# Cer 18:1;O3/23:0;O

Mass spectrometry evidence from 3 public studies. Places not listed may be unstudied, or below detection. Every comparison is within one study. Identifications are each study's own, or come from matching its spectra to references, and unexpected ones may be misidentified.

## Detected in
• whole body (Haemonchus contortus) | 1 study
• bone (Homo sapiens) | 1 study
• intestinal lumen (Homo sapiens) | 1 study
• stool (Homo sapiens) | 1 study